## PA3965 – Probable transcriptional regulator in Pseudomonas aeruginosa [Q9HX51]

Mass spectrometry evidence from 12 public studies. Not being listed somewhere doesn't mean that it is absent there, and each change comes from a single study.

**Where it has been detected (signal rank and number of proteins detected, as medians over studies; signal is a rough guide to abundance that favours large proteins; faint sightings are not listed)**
cultured cells (Pseudomonas aeruginosa with Pseudomonas phage WCHPA-P1) [rank 930 of 3400 (1 study)]
cultured cells (Pseudomonas aeruginosa with Pseudomonas phage phiKZ) [rank 900 of 3000 (2 studies, 890 to 910)]
cultured cells [rank 1000 of 2800 (9 studies, middle half 850 to 1100)]
intracellular in epithelial cells (Pseudomonas aeruginosa with Homo sapiens) [rank 1800 of 4200 (1 study)]

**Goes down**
oxaborole-resistant mutant 10 vs wild type — Pseudomonas aeruginosa cultured in LB medium to early stationary phase — 1.5-fold (n=4)
oxaborole-resistant mutant 11 vs wild type — Pseudomonas aeruginosa cultured in LB medium to early stationary phase — 1.6-fold (n=4)

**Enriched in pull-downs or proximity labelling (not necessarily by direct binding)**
heme probe IW02 vs DMSO — probe-labelled, biotin-enriched proteins from Pseudomonas aeruginosa PAO1 cells — 2.3-fold (n=4)